## Homo sapiens BYSL – Bystin (entries 1 to 273 of 821)

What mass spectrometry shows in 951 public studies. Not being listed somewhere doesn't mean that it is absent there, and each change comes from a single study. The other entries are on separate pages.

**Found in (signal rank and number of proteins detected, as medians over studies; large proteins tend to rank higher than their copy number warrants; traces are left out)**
  A549-ACE2 cells (Homo sapiens with Severe acute respiratory syndrome-related coronavirus) — #390 of 5700 (1 study)
  KCNR cells — #660 of 8700 (1 study)
  Mast97 cells — #660 of 8700 (1 study)
  hESC-derived organoids — #620 of 7200 (1 study)
  MAST109 cells — #710 of 8700 (1 study)
  MD55A3 cells — #710 of 7700 (1 study)
  Flp-In T-REx 293 cells — #800 of 8300 (1 study)
  293T cells (Homo sapiens with Severe acute respiratory syndrome coronavirus 2) — #840 of 7600 (1 study)
  Flp-In 293 cells — #900 of 7700 (1 study)
  patient-derived glioblastoma cells — #660 of 4100 (1 study)
  MEL202 R625G-DEG cells — #920 of 7900 (1 study)
  KM12SM cells — #880 of 6700 (1 study)
  low-grade serous ovarian cancer cells — #640 of 3400 (1 study)
  T-REx-293 cells — #940 of 7100 (2 studies, 880 to 1000)
  LM2 cells — #970 of 7400 (1 study)
  SU.86.86 cells — #1000 of 7900 (1 study)
  fibroblasts (Homo sapiens with Human betaherpesvirus 5) — #940 of 6900 (1 study)
  trophectoderm-like cells — #1100 of 8600 (1 study)
  pluripotent stem cells — #870 of 5600 (1 study)
  ERα-CALUX cells — #800 of 4700 (1 study)
  PSN1 cells — #1100 of 8900 (1 study)
  KM12 cells — #880 of 5500 (2 studies, 560 to 1200)
  1321N1 cells — #1300 of 11000 (1 study)
  JeKo-1 cells — #930 of 5500 (1 study)
  H460 cells — #880 of 4800 (2 studies, 820 to 940)
  HMy2.C1R cells — #1100 of 7700 (1 study)
  Expi293F cells — #770 of 3400 (1 study)
  patient-derived tumoroids — #1100 of 6600 (1 study)
  KM12C cells — #1100 of 6800 (1 study)
  VL-17A cells — #1100 of 6100 (1 study)
  A549-ACE2 cells — #1000 of 5700 (3 studies, 380 to 1400)
  A549-ACE2 cells (Homo sapiens with Severe acute respiratory syndrome coronavirus 2) — #1000 of 5700 (3 studies, 380 to 1400)
  K029A cells — #1100 of 6600 (1 study)
  HEK293 Flp-In cells — #1300 of 8400 (1 study)
  SH-SY5Y cells — #1200 of 7100 (15 studies, middle half 1000 to 1900)
  RD cells (Homo sapiens with Enterovirus A71) — #710 of 2600 (1 study)
  KYSE-270 cells — #1300 of 8300 (1 study)
  MDA-MB-231-LM2 cells — #1100 of 5600 (1 study)
  N/TERT-1 keratinocytes — #1200 of 6900 (1 study)
  K562 cells — #1100 of 6000 (22 studies, middle half 860 to 1300)
  induced pluripotent stem cells — #1200 of 7300 (18 studies, middle half 1100 to 1600)
  HMC3 cells — #1300 of 8100 (2 studies, 1300 to 1400)
  NT2 cells — #1200 of 6100 (2 studies, 1000 to 1300)
  OMM2.3 cells — #850 of 3300 (1 study)
  A431/CCKBR cells — #880 of 3500 (1 study)
  A549 cells (Homo sapiens with Simian adenovirus Y25 with Severe acute respiratory syndrome coronavirus 2) — #1200 of 6400 (1 study)
  293T cells — #1100 of 5400 (2 studies, 870 to 1300)
  Ewing sarcoma xenograft tumors (Homo sapiens with Mus musculus) — #1100 of 5600 (1 study)
  HEK293T cells (Homo sapiens with Human immunodeficiency virus 2) — #440 of 820 (1 study)
  QBI-293 cells — #1300 of 7000 (1 study)
  EOL-1 cells — #1200 of 5900 (1 study)
  A2780 cells — #1300 of 7300 (3 studies, 1300 to 2000)
  ACH-3P cells — #780 of 2600 (1 study)
  CHP-212 cells — #670 of 1900 (1 study)
  SW480 and SW620 cells — #930 of 3700 (1 study)
  D283 Med cells — #1500 of 9600 (1 study)
  NALM-6 cells — #1400 of 8100 (1 study)
  RCC4 cells — #1200 of 6300 (1 study)
  naive pluripotent stem cells — #1000 of 4300 (1 study)
  SK-N-BE(2) cells (Homo sapiens with Human alphaherpesvirus 3) — #1200 of 5600 (1 study)
  OECM-1 cells — #1300 of 6700 (1 study)
  fibroblasts — #1300 of 7300 (3 studies, 1200 to 4200)
  U937 cells — #1200 of 5400 (6 studies, 900 to 1400)
  LP-1 cells — #1400 of 8100 (1 study)
  1BR3-hTERT cells — #1400 of 7400 (1 study)
  HEL92.1.7 cells — #1200 of 5800 (1 study)
  MFM223 and MDA-MB-231 cells — #1300 of 6900 (1 study)
  A431 cells — #1400 of 7900 (3 studies, 1100 to 1400)
  HAP1 cells — #1300 of 7000 (12 studies, middle half 1300 to 1500)
  HL-60 cells — #1200 of 5500 (4 studies, 610 to 1500)
  RKO cells — #1200 of 5200 (9 studies, middle half 1000 to 1700)
  Burkitt lymphoma tumor — #1100 of 4900 (1 study)
  SUM159PT cells — #1200 of 5600 (5 studies, 860 to 2100)
  MEG-01 cells — #1400 of 7300 (2 studies, 1200 to 1600)
  HEK293A cells — #1100 of 4400 (1 study)
  A549 cells (Homo sapiens with Human adenovirus C serotype 5) — #1200 of 5600 (1 study)
  HEK293 cells — #1300 of 6000 (47 studies, middle half 1000 to 1500)
  HEK293T cells (Homo sapiens with Human immunodeficiency virus 1) — #470 of 800 (1 study)
  A375R cells — #1300 of 5600 (1 study)
  TEX cells — #1400 of 6800 (1 study)
  SKM-1 cells — #1300 of 6000 (1 study)
  HEK293T cells — #1200 of 5300 (45 studies, middle half 980 to 1600)
  OV231 cells — #1500 of 7200 (1 study)
  cultured adipocytes — #1300 of 6000 (1 study)
  SU-DIPGXIII cells — #880 of 2600 (1 study)
  PLB-985 cells — #1300 of 5900 (1 study)
  OCI-AML2 cells — #1300 of 5200 (2 studies, 1000 to 1500)
  SK-MEL-28 cells — #1500 of 7000 (2 studies, 1300 to 1600)
  imBMEP-A cells — #1000 of 3500 (1 study)
  U1 cells (Homo sapiens with Human immunodeficiency virus 1) — #1400 of 6400 (1 study)
  lymphoma cell lines — #1700 of 9100 (1 study)
  LS180 cells — #1900 of 11000 (1 study)
  UM-UC-3 cells — #1100 of 4100 (2 studies, 790 to 1500)
  C1R cells — #840 of 2200 (1 study)
  VM-Cub-1 cells — #880 of 2400 (1 study)
  A375 cells — #1300 of 5600 (14 studies, middle half 1100 to 1500)
  SD-1 cells — #1400 of 5700 (1 study)
  HCT116 cells — #1300 of 5100 (34 studies, middle half 1200 to 1500)
  tumor pericytes — #1400 of 5600 (1 study)
  NCI-H23 cells — #1300 of 5400 (2 studies, 1000 to 1700)
  cultured breast cell line — #1500 of 6900 (1 study)
  PC-3 cells — #1500 of 6400 (9 studies, middle half 1300 to 2100)
  H1299 cells — #1600 of 7300 (3 studies, 990 to 3100)
  SW480 cells — #1500 of 6700 (8 studies, middle half 1200 to 1600)
  Calu-3 cells — #1600 of 7400 (2 studies, 1200 to 1900)
  KG-1 cells — #1400 of 6000 (1 study)
  HT-29 cells — #1600 of 7100 (6 studies, 950 to 2000)
  Caco-2 cells — #1400 of 5700 (4 studies, 530 to 2700)
  MOLT-4 cells — #1400 of 5600 (2 studies, 1300 to 1500)
  NB1 cells — #1700 of 8300 (2 studies, 1500 to 1900)
  SIG-M5 cells — #1400 of 5800 (1 study)
  EGI-1 cells — #1400 of 5800 (1 study)
  MelJuSo cells — #1300 of 5000 (2 studies, 1100 to 1600)
  MV4-11 cells — #1500 of 6300 (6 studies, 1200 to 2700)
  cholangiocytes — #1600 of 7500 (1 study)
  HFF-1 cells (Homo sapiens with Human betaherpesvirus 5) — #1300 of 5100 (1 study)
  LUHMES cells — #1300 of 4700 (2 studies, 780 to 1800)
  T2 cells — #1300 of 4700 (1 study)
  HT-1080 cells — #1300 of 5000 (5 studies, 900 to 1900)
  SW620 cells — #1600 of 6700 (4 studies, 840 to 1800)
  SNU-423 cells — #1600 of 6600 (1 study)
  OCI-Ly1 cells — #1700 of 7900 (1 study)
  SK-BR-3 cells — #1400 of 5600 (3 studies, 1100 to 2000)
  SK-MEL-147 cells — #1700 of 8000 (1 study)
  A673 cells — #1500 of 5900 (2 studies, 1100 to 1800)
  OCI-AML5 cells — #1500 of 5900 (1 study)
  SNU-C5 cells (Homo sapiens with Escherichia coli) — #1900 of 9100 (1 study)
  triple-negative breast cancer cells — #930 of 2300 (1 study)
  OVCAR-3 cells — #1800 of 8700 (2 studies, 1500 to 2100)
  cancer cell lines — #1600 of 6900 (2 studies, 880 to 2400)
  MM6 cells — #1500 of 5900 (1 study)
  iPSC-derived cardiac cells — #1600 of 6800 (1 study)
  OV81.2 cells — #1700 of 7200 (1 study)
  gastric cancer cell lines — #1700 of 7500 (1 study)
  iPSC-derived myoblasts — #1500 of 5700 (1 study)
  UT-7 cells — #1500 of 5900 (1 study)
  SW1710 cells — #1000 of 2500 (1 study)
  OPM-2 cells — #1800 of 8100 (1 study)
  HBEC3-KT cells — #1400 of 4600 (1 study)
  HUVEC-CS cells — #1500 of 5900 (1 study)
  Jurkat cells — #1500 of 5900 (18 studies, middle half 1300 to 1900)
  pancreatic cancer cells — #1600 of 6300 (3 studies, 940 to 1900)
  Hep3B2.1-7 cells — #1600 of 6600 (1 study)
  SEM cells — #1800 of 8100 (1 study)
  TIG-3 cells — #1600 of 6700 (1 study)
  glioma stem cells — #1900 of 8500 (2 studies, 1800 to 1900)
  EA.hy926 cells — #1800 of 7900 (2 studies, 1700 to 1900)
  RD cells — #1800 of 7700 (2 studies, 1700 to 1900)
  BLM cells — #1800 of 7700 (1 study)
  HaCaT cells — #1900 of 8400 (3 studies, 1700 to 2800)
  MIA PaCa-2 cells — #1600 of 6100 (9 studies, middle half 1300 to 1800)
  ES-2 cells — #1400 of 4800 (1 study)
  Huh7 cells (Homo sapiens with SARS coronavirus) — #1700 of 6500 (1 study)
  T-ALL cells — #1800 of 7500 (1 study)
  SNU-C5 cells — #1900 of 8000 (1 study)
  H4 cells — #1500 of 5100 (1 study)
  HD-MB03 cells — #1400 of 4300 (2 studies, 840 to 1900)
  Ramos cells — #1400 of 4500 (5 studies, 1200 to 1500)
  embryonic stem cells — #1800 of 7100 (6 studies, 860 to 2400)
  A549 cells — #1700 of 6300 (26 studies, middle half 1400 to 2000)
  LS174T cells — #1400 of 4700 (2 studies, 1200 to 1700)
  colon cancer cells — #1600 of 6100 (1 study)
  MCF10A cells — #1700 of 6300 (7 studies, 880 to 2300)
  CD4+ T cells — #1800 of 7700 (3 studies, 800 to 2400)
  Merkel cell carcinoma xenograft tumor (Homo sapiens with Mus musculus) — #2200 of 11000 (1 study)
  LS1034 cells — #1900 of 7900 (1 study)
  prostate cancer cells — #1900 of 8400 (2 studies, 1500 to 2400)
  U2OS cells — #1500 of 5000 (19 studies, middle half 1200 to 1800)
  ML-2 cells — #1600 of 5800 (1 study)
  HEK293T cells (Homo sapiens with Severe acute respiratory syndrome coronavirus 2) — #1500 of 5200 (1 study)
  hematopoietic stem cells — #1300 of 3500 (1 study)
  NCI-H929 cells — #2000 of 8500 (1 study)
  PL-21 cells — #1600 of 5700 (1 study)
  neuroblastoma cells — #1300 of 3800 (1 study)
  A549 cells (Homo sapiens with Influenza A virus) — #1800 of 7100 (4 studies, 1600 to 2300)
  CCRF-CEM cells — #1300 of 3600 (1 study)
  HepG2 cells — #1700 of 6000 (20 studies, middle half 1400 to 1700)
  iPSC-derived endothelial cells — #1800 of 6700 (1 study)
  fibroblasts (Homo sapiens with human cytomegalovirus) — #1800 of 6600 (1 study)
  T cells — #1400 of 4400 (5 studies, 1200 to 1800)
  SUP-T1 cells — #1200 of 3100 (1 study)
  NB4 cells — #1500 of 4900 (2 studies, 1400 to 1600)
  HUVEC — #1800 of 6500 (5 studies, 1700 to 2700)
  RPTEC/TERT1 cells — #1400 of 4000 (1 study)
  SET-2 cells — #1700 of 5900 (1 study)
  Huh7 cells (Homo sapiens with MERS coronavirus) — #1800 of 6900 (1 study)
  BJ-5ta cells — #1800 of 6400 (1 study)
  CHLA-266 cells — #1200 of 2700 (1 study)
  MOLM-13 cells — #1500 of 4800 (4 studies, 1200 to 1700)
  neural stem cells — #2000 of 8400 (2 studies, 1800 to 2200)
  MCF7 and T47D cells — #1900 of 7400 (1 study)
  RS4;11 cells — #1700 of 5800 (1 study)
  MDA-MB-231 cells — #1500 of 4900 (31 studies, middle half 1400 to 1900)
  DU145 cells — #1800 of 6200 (2 studies, 1500 to 2000)
  H9 embryonic stem cells — #1500 of 4600 (1 study)
  osteosarcoma cells — #1900 of 7100 (1 study)
  cancer-associated fibroblasts — #1800 of 6700 (2 studies, 1400 to 2300)
  dermal microvascular endothelial cells — #1800 of 6700 (2 studies, 1500 to 2200)
  OCI-AML3 cells — #1500 of 4300 (3 studies, 1400 to 1700)
  Calu-3 cells (Homo sapiens with Severe acute respiratory syndrome coronavirus 2) — #1900 of 7400 (4 studies, 1300 to 2300)
  SaOS-2 cells — #1700 of 5400 (2 studies, 1300 to 2000)
  SK-MEL-2 cells — #1800 of 6600 (1 study)
  AC16 cells — #1800 of 6500 (2 studies, 1600 to 2000)
  THP-1 cells — #1600 of 4800 (17 studies, middle half 1300 to 2200)
  giant cell tumor of bone cells — #1900 of 7000 (1 study)
  DLD-1 cells — #1400 of 3800 (9 studies, middle half 1300 to 1600)
  BT40 cells — #1600 of 4600 (1 study)
  Ewing sarcoma cells — #2000 of 7300 (1 study)
  HPNE cells — #1600 of 4900 (1 study)
  JJN-3 cells — #2100 of 8400 (1 study)
  Mono-Mac-6 cells — #1800 of 6000 (1 study)
  HPB-ALL cells — #1300 of 3200 (1 study)
  Huh7 cells (Homo sapiens with Severe acute respiratory syndrome coronavirus 2) — #1800 of 5900 (2 studies, 1200 to 2400)
  bladder cancer cell lines — #1600 of 4900 (1 study)
  SCC61 cells — #1300 of 3300 (1 study)
  RT-112 cells — #1200 of 2600 (1 study)
  leukemic stem/progenitor cells — #2100 of 7800 (1 study)
  MNT-1 cells — #1800 of 5800 (2 studies)
  brain microvascular endothelial cells — #1600 of 4900 (5 studies, 1400 to 2400)
  umbilical vein endothelial cells — #1800 of 5600 (4 studies, 1700 to 1800)
  CHME3 cells — #1400 of 3800 (1 study)
  Hs 578T cells — #1800 of 5600 (2 studies, 1700 to 1800)
  HEL cells — #1700 of 5500 (1 study)
  LNCaP cells — #1900 of 6100 (6 studies, 1500 to 2200)
  SW48 cells — #1400 of 3400 (1 study)
  MM.1S cells — #1800 of 5600 (8 studies, middle half 1500 to 2100)
  GAMG cells — #2000 of 7000 (2 studies, 1300 to 2700)
  DAOY cells — #1800 of 5900 (2 studies, 1600 to 2100)
  P12-ICHIKAWA cells — #1400 of 3300 (1 study)
  T47D cells — #1800 of 5700 (4 studies, 1600 to 3000)
  ChiPS4 cells — #1500 of 3900 (1 study)
  MO3.13 cells — #1000 of 1700 (3 studies, 710 to 1100)
  LNCaP AI cells — #2000 of 6700 (1 study)
  SK-N-SH cells (Homo sapiens with Severe acute respiratory syndrome coronavirus 2) — #1600 of 4600 (1 study)
  HPAC cells — #1900 of 6100 (1 study)
  GP2d cells — #1900 of 6200 (1 study)
  bronchial epithelial cells — #1800 of 5500 (1 study)
  H1688 cells — #1100 of 2200 (1 study)
  U-87 MG cells — #2100 of 7400 (3 studies, 1500 to 2600)
  melanoma — #2100 of 7400 (2 studies, 1100 to 3100)
  hTERT RPE-1 cells — #2200 of 7800 (2 studies, 1400 to 2900)
  THP-1 cells (Homo sapiens with Semliki Forest virus) — #1700 of 4900 (1 study)
  stem cell-derived cerebral organoids — #1800 of 5600 (1 study)
  NCI-H1975 cells — #2200 of 7900 (1 study)
  iPSC-derived neurons — #2000 of 6900 (5 studies, 1200 to 4500)
  renal proximal tubular epithelial cells — #2100 of 7500 (1 study)
  LN-229 cells — #1300 of 2900 (1 study)
  OE19 cells — #1400 of 3200 (1 study)
  NT2-D1 cells — #1700 of 4800 (1 study)
  EBC-1 cells — #2100 of 7100 (1 study)
  22Rv1 cells — #1800 of 5100 (9 studies, middle half 1500 to 2000)
  Kasumi-1 cells — #1700 of 4500 (3 studies, 1600 to 2000)
  mobilized peripheral blood CD34+ cells — #2300 of 8300 (1 study)
  MOLT-16 cells — #1500 of 3400 (1 study)
  KG-1a cells — #1900 of 6000 (1 study)
  ECRF24 cells — #1400 of 3300 (1 study)
  MDA-MB-468 cells — #1900 of 5600 (5 studies, 1100 to 2200)
  renal proximal tubular epithelial cells (Homo sapiens with BK polyomavirus) — #2200 of 7500 (1 study)
  2102Ep cells — #1400 of 3200 (1 study)
  brain endothelial cells — #2300 of 8500 (1 study)
  ME-1 cells — #1900 of 5800 (1 study)
  OE33 cells — #1900 of 5500 (1 study)
  iPS cells — #1600 of 3800 (4 studies, 1200 to 1700)
  T24 cells — #1900 of 5700 (3 studies, 1600 to 2000)
  JHOC-5 cells — #2100 of 6900 (2 studies, 1900 to 2300)
  bronchial epithelial cells (Homo sapiens with Severe acute respiratory syndrome-related coronavirus) — #1900 of 5400 (1 study)
  NCI-H1568 cells — #2200 of 7200 (1 study)
  BT-474 cells — #2000 of 5800 (4 studies, 1500 to 3000)
  Huh7 cells — #2200 of 7400 (9 studies, middle half 2000 to 2400)
  Caki-1 cells — #1500 of 3400 (1 study)
  AGS cells — #1900 of 5300 (3 studies, 1600 to 1900)
  SK-N-BE(2)-C cells — #1800 of 4700 (1 study)
  Caco-2 cells (Homo sapiens with Severe acute respiratory syndrome coronavirus 2) — #1800 of 5100 (4 studies, 1300 to 2400)